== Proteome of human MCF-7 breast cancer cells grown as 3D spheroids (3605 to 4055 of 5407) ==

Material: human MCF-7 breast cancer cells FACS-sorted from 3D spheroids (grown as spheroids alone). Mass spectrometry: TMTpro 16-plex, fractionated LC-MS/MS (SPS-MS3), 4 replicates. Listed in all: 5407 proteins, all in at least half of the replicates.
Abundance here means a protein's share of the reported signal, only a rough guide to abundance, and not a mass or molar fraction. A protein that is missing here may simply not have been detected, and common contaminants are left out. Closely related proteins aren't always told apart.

symbol	protein	amount (ppm)
CDC16	Cell division cycle protein 16 homolog	32
MIER3	Mesoderm induction early response protein 3	32
CSTF2	Cleavage stimulation factor subunit 2	32
TBC1D24	TBC1 domain family member 24	32
RAB33B	Ras-related protein Rab-33B	32
MAL2	Protein MAL2	32
ANKRD27	Ankyrin repeat domain-containing protein 27	32
SCAMP2	Secretory carrier-associated membrane protein 2	32
E9PCH4	Rap guanine nucleotide exchange factor 6	32
ARHGAP45	Rho GTPase-activating protein 45	32
MAP3K7	Mitogen-activated protein kinase kinase kinase 7	32
INTS14	Integrator complex subunit 14	32
PPP6C	Serine/threonine-protein phosphatase 6 catalytic subunit	32
ACCS	1-aminocyclopropane-1-carboxylate synthase-like protein 1	32
ANKRD26	Ankyrin repeat domain-containing protein 26	32
PSMB8	Proteasome subunit beta type-8	32
FBXO9	F-box only protein 9	32
MRPS15	Small ribosomal subunit protein uS15m	32
SORBS2	Sorbin and SH3 domain-containing protein 2	32
NFATC2	Nuclear factor of activated T-cells, cytoplasmic 2	32
RAD23A	UV excision repair protein RAD23 homolog A	32
NUDT15	Nucleotide triphosphate diphosphatase NUDT15	32
NVL	Nuclear valosin-containing protein-like	32
SEPHS2	Selenide, water dikinase 2	32
WIPF1	WAS/WASL-interacting protein family member 1	32
ITGA2	Integrin alpha-2	32
NARF	Nuclear prelamin A recognition factor	32
CLOCK	Circadian locomoter output cycles protein kaput	32
L3MBTL3	Lethal(3)malignant brain tumor-like protein 3	32
EMG1	Ribosomal RNA small subunit methyltransferase NEP1	32
WARS2	Tryptophan--tRNA ligase, mitochondrial	32
FNTB	Protein farnesyltransferase subunit beta	32
EXD2	Exonuclease 3'-5' domain-containing protein 2	32
DPP8	Dipeptidyl peptidase 8	32
HAUS5	HAUS augmin-like complex subunit 5	32
DAZAP1	DAZ-associated protein 1	32
DCAF8	DDB1- and CUL4-associated factor 8	32
ARPC3	Actin-related protein 2/3 complex subunit 3	32
CCND1	G1/S-specific cyclin-D1	32
FBXO2	F-box only protein 2	32
VPS16	Vacuolar protein sorting-associated protein 16 homolog	32
GALNT6	Polypeptide N-acetylgalactosaminyltransferase 6	32
MGAT4B	Alpha-1,3-mannosyl-glycoprotein 4-beta-N-acetylglucosaminyltransferase B	32
CNOT8	CCR4-NOT transcription complex subunit 8	32
TAF8	Transcription initiation factor TFIID subunit 8	32
LPIN3	Phosphatidate phosphatase LPIN3	32
PARP2	Poly [ADP-ribose] polymerase 2	32
POLR3GL	DNA-directed RNA polymerase III subunit RPC7-like	32
MRPS25	Small ribosomal subunit protein mS25	32
MICU1	Calcium uptake protein 1, mitochondrial	32
NOL3	Nucleolar protein 3	32
AFTPH	Aftiphilin	32
MARVELD2	MARVEL domain-containing protein 2	32
VRK1	Serine/threonine-protein kinase VRK1	32
DMXL1	DmX-like protein 1	32
MECP2	Methyl-CpG-binding protein 2	32
AUH	Methylglutaconyl-CoA hydratase, mitochondrial	32
RIPK1	Receptor-interacting serine/threonine-protein kinase 1	31
C8orf82	UPF0598 protein C8orf82	31
HLTF	Helicase-like transcription factor	31
ATR	Serine/threonine-protein kinase ATR	31
STK39	STE20/SPS1-related proline-alanine-rich protein kinase	31
MAEA	E3 ubiquitin-protein transferase MAEA	31
PPP1R11	E3 ubiquitin-protein ligase PPP1R11	31
TMEM167B	Protein kish-B	31
MREG	Melanoregulin	31
DCUN1D5	DCN1-like protein 5	31
MTX3	Metaxin-3	31
SAMD1	Sterile alpha motif domain-containing protein 1	31
NRBP1	Nuclear receptor-binding protein	31
BAZ2A	Bromodomain adjacent to zinc finger domain protein 2A	31
GALC	Galactocerebrosidase	31
C1GALT1C1	C1GALT1-specific chaperone 1	31
ANK1	Ankyrin-1	31
GGA3	ADP-ribosylation factor-binding protein GGA3	31
POLR2H	DNA-directed RNA polymerases I, II, and III subunit RPABC3	31
PTPN14	Tyrosine-protein phosphatase non-receptor type 14	31
RWDD1	RWD domain-containing protein 1	31
CD58	Lymphocyte function-associated antigen 3	31
NHP2	H/ACA ribonucleoprotein complex subunit 2	31
SHB	SH2 domain-containing adapter protein B	31
TAF9	Transcription initiation factor TFIID subunit 9	31
CCDC117	Coiled-coil domain-containing protein 117	31
CLEC2A	C-type lectin domain family 2 member A	31
KIFC1	Kinesin-like protein KIFC1	31
CLN5	Bis(monoacylglycero)phosphate synthase CLN5	31
TDRD7	Tudor domain-containing protein 7	31
LRRC20	Leucine-rich repeat-containing protein 20	31
SEH1L	Nucleoporin SEH1	31
ERCC3	General transcription and DNA repair factor IIH helicase/translocase subunit XPB	31
ISY1	Pre-mRNA-splicing factor ISY1 homolog	30
DCTD	Deoxycytidylate deaminase	30
GLYR1	Cytokine-like nuclear factor N-PAC	30
KIDINS220	Kinase D-interacting substrate of 220 kDa	30
BORCS5	BLOC-1-related complex subunit 5	30
ANKIB1	Ankyrin repeat and IBR domain-containing protein 1	30
ATXN7L3B	Ataxin-7-like protein 3B	30
TAB3	TGF-beta-activated kinase 1 and MAP3K7-binding protein 3	30
PRIM1	DNA primase small subunit	30
KNL1	Outer kinetochore KNL1 complex subunit KNL1	30
GATB	Glutamyl-tRNA(Gln) amidotransferase subunit B, mitochondrial	30
ADGRF5	Adhesion G protein-coupled receptor F5	30
YIPF6	Protein YIPF6	30
GTF3C6	General transcription factor 3C polypeptide 6	30
STK35	Serine/threonine-protein kinase 35	30
SURF6	Surfeit locus protein 6	30
UBAC1	Ubiquitin-associated domain-containing protein 1	30
CTBS	Di-N-acetylchitobiase	30
SYNJ1	Synaptojanin-1	30
AARS2	Alanine--tRNA ligase, mitochondrial	30
CSPG4	Chondroitin sulfate proteoglycan 4	30
TARBP2	RISC-loading complex subunit TARBP2	30
TRMT1	tRNA (guanine(26)-N(2))-dimethyltransferase	30
K7EJH8		30
DIS3L	DIS3-like exonuclease 1	30
PIR	Pirin	30
ANKRD17	Ankyrin repeat domain-containing protein 17	30
NSMCE4A	Non-structural maintenance of chromosomes element 4 homolog A	30
NME7	Nucleoside diphosphate kinase homolog 7	30
ACAD8	Isobutyryl-CoA dehydrogenase, mitochondrial	30
ATG5	Autophagy protein 5	30
AMBRA1	Activating molecule in BECN1-regulated autophagy protein 1	30
MON1B	Vacuolar fusion protein MON1 homolog B	30
POGLUT2	Protein O-glucosyltransferase 2	30
BRCC3	Lys-63-specific deubiquitinase BRCC36	30
PPP1R3D	Protein phosphatase 1 regulatory subunit 3D	30
MRPL40	Large ribosomal subunit protein mL40	30
FMNL1	Formin-like protein 1	30
TMEM30A	Cell cycle control protein 50A	30
NCK2	Cytoplasmic protein NCK2	30
FBXL17	F-box/LRR-repeat protein 17	30
DHX40	Probable ATP-dependent RNA helicase DHX40	30
TAF2	Transcription initiation factor TFIID subunit 2	30
NFRKB	Nuclear factor related to kappa-B-binding protein	30
HDHD3	Haloacid dehalogenase-like hydrolase domain-containing protein 3	30
BRMS1L	Breast cancer metastasis-suppressor 1-like protein	30
CERCAM	Inactive glycosyltransferase 25 family member 3	30
DISP2	Protein dispatched homolog 2	30
NDUFAF7	Protein arginine methyltransferase NDUFAF7, mitochondrial	30
HEATR3	HEAT repeat-containing protein 3	30
MIF4GD	MIF4G domain-containing protein	30
IFT52	Intraflagellar transport protein 52 homolog	30
HAGH	Hydroxyacylglutathione hydrolase, mitochondrial	30
RXRA	Retinoic acid receptor RXR-alpha	30
GADD45GIP1	Large ribosomal subunit protein mL64	29
PFDN1	Prefoldin subunit 1	29
IFT22	Intraflagellar transport protein 22 homolog	29
SNX11	Sorting nexin-11	29
MARK3	MAP/microtubule affinity-regulating kinase 3	29
SLFN11	Schlafen family member 11	29
N4BP1	NEDD4-binding protein 1	29
SIAE	Sialate O-acetylesterase	29
GLRX	Glutaredoxin-1	29
MICU2	Calcium uptake protein 2, mitochondrial	29
NAV1	Neuron navigator 1	29
ENY2	Transcription and mRNA export factor ENY2	29
LZIC	Protein LZIC	29
ATAT1	Alpha-tubulin N-acetyltransferase 1	29
KDM8	Bifunctional peptidase and arginyl-hydroxylase JMJD5	29
MEAF6	Chromatin modification-related protein MEAF6	29
ITPA	Inosine triphosphate pyrophosphatase	29
PPFIBP2	Liprin-beta-2	29
SGTA	Small glutamine-rich tetratricopeptide repeat-containing protein alpha	29
MMS19	MMS19 nucleotide excision repair protein homolog	29
HACD3	Very-long-chain (3R)-3-hydroxyacyl-CoA dehydratase 3	29
AAGAB	Alpha- and gamma-adaptin-binding protein p34	29
DYNC2LI1	Cytoplasmic dynein 2 light intermediate chain 1	29
SDHD	Succinate dehydrogenase complex subunit D	29
DHX35	Probable ATP-dependent RNA helicase DHX35	29
NSD2	Histone-lysine N-methyltransferase NSD2	29
POLE4	DNA polymerase epsilon subunit 4	29
PEAK1	Inactive tyrosine-protein kinase PEAK1	29
FAM20B	Glycosaminoglycan xylosylkinase	29
HAUS8	HAUS augmin-like complex subunit 8	29
ERICH1	Glutamate-rich protein 1	29
LYN	Tyrosine-protein kinase Lyn	29
CDK19	Cyclin-dependent kinase 19	29
CIAO3	Cytosolic iron-sulfur assembly component 3	29
TM9SF2	Transmembrane 9 superfamily member 2	29
MRM3	rRNA methyltransferase 3, mitochondrial	29
CCNY	Cyclin-Y	29
INO80C	INO80 complex subunit C	29
KIAA1143	Uncharacterized protein KIAA1143	29
PARP9	Protein mono-ADP-ribosyltransferase PARP9	29
YAP1	Transcriptional coactivator YAP1	29
STX3	Syntaxin-3	29
ZNF639	Zinc finger protein 639	29
RBCK1	RanBP-type and C3HC4-type zinc finger-containing protein 1	29
PHLDB1	Pleckstrin homology-like domain family B member 1	29
DDX59	Probable ATP-dependent RNA helicase DDX59	29
MICOS13	MICOS complex subunit MIC13	29
SASH1	SAM and SH3 domain-containing protein 1	28
SCAF11	Protein SCAF11	28
CYB5R1	NADH-cytochrome b5 reductase 1	28
GXYLT1	Glucoside xylosyltransferase 1	28
ZYX	Zyxin	28
MBD2	Methyl-CpG-binding domain protein 2	28
FECH	Ferrochelatase, mitochondrial	28
CHD1	Chromodomain-helicase-DNA-binding protein 1	28
EML3	Echinoderm microtubule-associated protein-like 3	28
METTL15	12S rRNA N(4)-cytidine methyltransferase METTL15	28
IQSEC1	IQ motif and SEC7 domain-containing protein 1	28
AIFM2	Ferroptosis suppressor protein 1	28
TTI1	TELO2-interacting protein 1 homolog	28
WWC3	Protein WWC3	28
TNRC18	Trinucleotide repeat-containing gene 18 protein	28
S100A16	Protein S100-A16	28
MARF1	Meiosis regulator and mRNA stability factor 1	28
SHANK2	SH3 and multiple ankyrin repeat domains protein 2	28
TRAF7	E3 ubiquitin-protein ligase TRAF7	28
GDPD3	Lysophospholipase D GDPD3	28
TOPBP1	DNA topoisomerase 2-binding protein 1	28
SCAPER	S phase cyclin A-associated protein in the endoplasmic reticulum	28
DCAF13	DDB1- and CUL4-associated factor 13	28
SPINDOC	Spindlin interactor and repressor of chromatin-binding protein	28
FOXK2	Forkhead box protein K2	28
RRAS	Ras-related protein R-Ras	28
VPS25	Vacuolar protein-sorting-associated protein 25	28
ZNF512	Zinc finger protein 512	28
FOCAD	Focadhesin	28
GNL3L	Guanine nucleotide-binding protein-like 3-like protein	28
SFT2D3	Vesicle transport protein SFT2C	28
MRPL18	Large ribosomal subunit protein uL18m	28
ADAP1	Arf-GAP with dual PH domain-containing protein 1	28
ZNF768	Zinc finger protein 768	28
AP3M2	AP-3 complex subunit mu-2	28
FKBP1A	Peptidyl-prolyl cis-trans isomerase FKBP1A	28
BABAM2	BRISC and BRCA1-A complex member 2	28
LTN1	E3 ubiquitin-protein ligase listerin	28
FNIP1	Folliculin-interacting protein 1	28
NDUFB4	NADH dehydrogenase [ubiquinone] 1 beta subcomplex subunit 4	28
TTC17	Tetratricopeptide repeat protein 17	28
FANCD2	Fanconi anemia group D2 protein	28
UTP3	Something about silencing protein 10	28
CLDN3	Claudin-3	28
NR2C2AP	Nuclear receptor 2C2-associated protein	28
POLE2	DNA polymerase epsilon subunit 2	28
CCDC25	Coiled-coil domain-containing protein 25	28
LYRM9	LYR motif-containing protein 9	28
ARHGAP39	Rho GTPase-activating protein 39	28
WIZ	Protein Wiz	28
CENPU	Centromere protein U	28
RBM19	Probable RNA-binding protein 19	28
CARHSP1	Calcium-regulated heat-stable protein 1	28
ERO1B	ERO1-like protein beta	28
PLK1	Serine/threonine-protein kinase PLK1	27
DPP10	Inactive dipeptidyl peptidase 10	27
CIAPIN1	Anamorsin	27
EEIG2	EEIG family member 2	27
AZI2	5-azacytidine-induced protein 2	27
ARHGEF28	Rho guanine nucleotide exchange factor 28	27
EED	Polycomb protein EED	27
MRPS16	Small ribosomal subunit protein bS16m	27
BBX	HMG box transcription factor BBX	27
DYNC2I2	Cytoplasmic dynein 2 intermediate chain 2	27
LIN54	Protein lin-54 homolog	27
ZNF207	BUB3-interacting and GLEBS motif-containing protein ZNF207	27
SNX33	Sorting nexin-33	27
ZBTB7A	Zinc finger and BTB domain-containing protein 7A	27
DEF6	Differentially expressed in FDCP 6 homolog	27
GPATCH11	G patch domain-containing protein 11	27
PSMG3	Proteasome assembly chaperone 3	27
ABHD4	(Lyso)-N-acylphosphatidylethanolamine lipase	27
CCDC88B	Coiled-coil domain-containing protein 88B	27
PRSS8	Prostasin	27
IFT46	Intraflagellar transport protein 46 homolog	27
MRPL33	Large ribosomal subunit protein bL33m	27
KANSL2	KAT8 regulatory NSL complex subunit 2	27
BARGIN	Bargin	27
LRRC1	Leucine-rich repeat-containing protein 1	27
CNPY3	Protein canopy homolog 3	27
TECR	Very-long-chain enoyl-CoA reductase	27
SUPT20H	Transcription factor SPT20 homolog	27
INTS3	Integrator complex subunit 3	27
DUSP11	RNA/RNP complex-1-interacting phosphatase	27
PCDHA3	Protocadherin alpha-3	27
IFIH1	Interferon-induced helicase C domain-containing protein 1	27
PTAR1	Protein prenyltransferase alpha subunit repeat-containing protein 1	27
HIRA	Protein HIRA	27
COL5A2	Collagen alpha-2(V) chain	27
AMOTL1	Angiomotin-like protein 1	27
NUDT12	NAD-capped RNA hydrolase NUDT12	27
SRF	Serum response factor	27
PRORP	Mitochondrial ribonuclease P catalytic subunit	27
BRPF3	Bromodomain and PHD finger-containing protein 3	27
CLCN7	H(+)/Cl(-) exchange transporter 7	27
ALKBH8	tRNA (carboxymethyluridine(34)-5-O)-methyltransferase ALKBH8	27
C2CD5	C2 domain-containing protein 5	27
SDE2	Splicing regulator SDE2	27
ARK2N	Protein ARK2N	26
RBM18	Probable RNA-binding protein 18	26
TMEM192	Transmembrane protein 192	26
BRD7	Bromodomain-containing protein 7	26
GNB1L	Guanine nucleotide-binding protein subunit beta-like protein 1	26
GEMIN2	Gem-associated protein 2	26
NECTIN1	Nectin-1	26
DVL3	Segment polarity protein dishevelled homolog DVL-3	26
VPS37A	Vacuolar protein sorting-associated protein 37A	26
HSPG2	Basement membrane-specific heparan sulfate proteoglycan core protein	26
RIOK3	Serine/threonine-protein kinase RIO3	26
ABLIM1	Actin-binding LIM protein 1	26
FAF2	FAS-associated factor 2	26
LACTB2	Endoribonuclease LACTB2	26
ZMIZ1	Zinc finger MIZ domain-containing protein 1	26
XRCC4	DNA repair protein XRCC4	26
TELO2	Telomere length regulation protein TEL2 homolog	26
TASOR2	Protein TASOR 2	26
TSC22D4	TSC22 domain family protein 4	26
NQO2	Ribosyldihydronicotinamide dehydrogenase [quinone]	26
TRIM27	Zinc finger protein RFP	26
SUN2	SUN domain-containing protein 2	26
CDYL	Chromodomain Y-like protein	26
LRRC58	Leucine-rich repeat-containing protein 58	26
ZNF593	Zinc finger protein 593	26
PI4KB	Phosphatidylinositol 4-kinase beta	26
WDR6	tRNA (34-2'-O)-methyltransferase regulator WDR6	26
SPG11	Spatacsin	26
ATAD2B	ATPase family AAA domain-containing protein 2B	26
GAMT	Guanidinoacetate N-methyltransferase	26
ARMCX3	Armadillo repeat-containing X-linked protein 3	26
MRPL23	Large ribosomal subunit protein uL23m	26
ZNFX1	NFX1-type zinc finger-containing protein 1	26
COQ6	Ubiquinone biosynthesis monooxygenase COQ6, mitochondrial	26
AIDA	Axin interactor, dorsalization-associated protein	26
TBC1D1	TBC1 domain family member 1	26
CORO2A	Coronin-2A	26
SRXN1	Sulfiredoxin-1	26
HOMER2	Homer protein homolog 2	26
RAD18	E3 ubiquitin-protein ligase RAD18	26
FGFR1OP2	FGFR1 oncogene partner 2	26
COMMD2	COMM domain-containing protein 2	26
GNL2	Nucleolar GTP-binding protein 2	26
UQCRQ	Cytochrome b-c1 complex subunit 8	26
NT5C	5'(3')-deoxyribonucleotidase, cytosolic type	26
ZC3HAV1L	Zinc finger CCCH-type antiviral protein 1-like	26
CPSF4	Cleavage and polyadenylation specificity factor subunit 4	26
EMSY	BRCA2-interacting transcriptional repressor EMSY	26
ELL	RNA polymerase II elongation factor ELL	26
MARS2	Methionine--tRNA ligase, mitochondrial	25
BUB1B	Mitotic checkpoint serine/threonine-protein kinase BUB1 beta	25
SNX18	Sorting nexin-18	25
MID2	Probable E3 ubiquitin-protein ligase MID2	25
CLK2	Dual specificity protein kinase CLK2	25
APOE	Apolipoprotein E	25
PREX1	Phosphatidylinositol 3,4,5-trisphosphate-dependent Rac exchanger 1 protein	25
SOX17	Transcription factor SOX-17	25
BLTP3B	Bridge-like lipid transfer protein family member 3B	25
CCNDBP1	Cyclin-D1-binding protein 1	25
FAM174B	Membrane protein FAM174B	25
CYLD	Ubiquitin carboxyl-terminal hydrolase CYLD	25
SNAP23	Synaptosomal-associated protein 23	25
IFT70A	Intraflagellar transport protein 70A	25
STBD1	Starch-binding domain-containing protein 1	25
PLCB4	1-phosphatidylinositol 4,5-bisphosphate phosphodiesterase beta-4	25
COX6C	Cytochrome c oxidase subunit 6C	25
DNAJA1	DnaJ homolog subfamily A member 1	25
ZNF281	Zinc finger protein 281	25
WAC	WW domain-containing adapter protein with coiled-coil	25
STK38L	Serine/threonine-protein kinase 38-like	25
UQCRFS1	Cytochrome b-c1 complex subunit Rieske, mitochondrial	25
CWF19L2	CWF19-like protein 2	25
CDH11	Cadherin-11	25
NFATC2IP	NFATC2-interacting protein	25
EDF1	Endothelial differentiation-related factor 1	25
LENG9	Leukocyte receptor cluster member 9	25
SNX24	Sorting nexin-24	25
PRNP	Major prion protein	25
MELTF	Melanotransferrin	25
MRPL17	Large ribosomal subunit protein bL17m	25
ATPAF2	ATP synthase mitochondrial F1 complex assembly factor 2	25
TAF1	Transcription initiation factor TFIID subunit 1	25
TRMT61A	tRNA (adenine(58)-N(1))-methyltransferase catalytic subunit TRMT61A	25
REEP4	Receptor expression-enhancing protein 4	25
CEP44	Centrosomal protein of 44 kDa	25
DGCR8	Microprocessor complex subunit DGCR8	25
MTERF3	Transcription termination factor 3, mitochondrial	25
RRP15	RRP15-like protein	25
GINS2	DNA replication complex GINS protein PSF2	25
MPHOSPH8	M-phase phosphoprotein 8	25
IPO11	Importin-11	25
DPH2	2-(3-amino-3-carboxypropyl)histidine synthase subunit 2	25
CCDC97	Coiled-coil domain-containing protein 97	25
AKT1S1	Proline-rich AKT1 substrate 1	25
EIF5A2	Eukaryotic translation initiation factor 5A-2	25
ZFP36L1	mRNA decay activator protein ZFP36L1	25
RYBP	RING1 and YY1-binding protein	25
KEAP1	Kelch-like ECH-associated protein 1	24
RPUSD2	Pseudouridylate synthase RPUSD2	24
DHRS11	Dehydrogenase/reductase SDR family member 11	24
PLP2	Proteolipid protein 2	24
UCK2	Uridine-cytidine kinase 2	24
KPNA6	Importin subunit alpha-7	24
SAMD9	Sterile alpha motif domain-containing protein 9	24
SUMO3	Small ubiquitin-related modifier 3	24
DHCR24	Delta(24)-sterol reductase	24
EGLN1	Egl nine homolog 1	24
NUFIP1	FMR1-interacting protein NUFIP1	24
PRKCZ	Protein kinase C zeta type	24
NDUFA7	NADH dehydrogenase [ubiquinone] 1 alpha subcomplex subunit 7	24
POLR1E	DNA-directed RNA polymerase I subunit RPA49	24
CADPS2	Calcium-dependent secretion activator 2	24
PRKAB1	5'-AMP-activated protein kinase subunit beta-1	24
DCAF6	DDB1- and CUL4-associated factor 6	24
RBFOX2	RNA binding protein fox-1 homolog 2	24
BUD13	BUD13 homolog	24
GTF2E2	Transcription initiation factor IIE subunit beta	24
OXSM	3-oxoacyl-[acyl-carrier-protein] synthase, mitochondrial	24
ZBTB10	Zinc finger and BTB domain-containing protein 10	24
KCTD3	BTB/POZ domain-containing protein KCTD3	24
LAMC2	Laminin subunit gamma-2	24
NPTN	Neuroplastin	24
ZC3H12A	Endoribonuclease ZC3H12A	24
TTF2	Transcription termination factor 2	24
SBNO2	Protein strawberry notch homolog 2	24
FEM1B	Protein fem-1 homolog B	24
ZNF592	Zinc finger protein 592	24
ANAPC10	Anaphase-promoting complex subunit 10	24
OBSL1	Obscurin-like protein 1	24
FMN1	Formin-1	24
IKBKB	Inhibitor of nuclear factor kappa-B kinase subunit beta	24
FAM151A	Protein FAM151A	24
ROR1	Inactive tyrosine-protein kinase transmembrane receptor ROR1	24
HLCS	Biotin--protein ligase	24
RALGAPA1	Ral GTPase-activating protein subunit alpha-1	24
YTHDC1	YTH domain-containing protein 1	24
ZER1	Protein zer-1 homolog	24
IFT20	Intraflagellar transport protein 20 homolog	24
PKP4	Plakophilin-4	23
NAAA	N-acylethanolamine-hydrolyzing acid amidase	23
AGO3	Protein argonaute-3	23
DHX33	ATP-dependent RNA helicase DHX33	23
CCM2	Cerebral cavernous malformations 2 protein	23
B3GALNT1	UDP-GalNAc:beta-1,3-N-acetylgalactosaminyltransferase 1	23
UXT	Protein UXT	23
CPS1	Carbamoyl-phosphate synthase [ammonia], mitochondrial	23
MEX3A	RNA-binding protein MEX3A	23
AURKB	Aurora kinase B	23
CLPTM1	Putative lipid scramblase CLPTM1	23
RP9	Retinitis pigmentosa 9 protein	23
DDRGK1	DDRGK domain-containing protein 1	23
VPS37B	Vacuolar protein sorting-associated protein 37B	23
MITD1	MIT domain-containing protein 1	23
UBE2T	Ubiquitin-conjugating enzyme E2 T	23
LRRC8A	Volume-regulated anion channel subunit LRRC8A	23
SLC7A6	Y+L amino acid transporter 2	23
TIMM10B	Mitochondrial import inner membrane translocase subunit Tim10 B	23
UBR1	E3 ubiquitin-protein ligase UBR1	23
ITGB5	Integrin beta-5	23
GMEB2	Glucocorticoid modulatory element-binding protein 2	23
TBC1D8	TBC1 domain family member 8	23
LIMK1	LIM domain kinase 1	23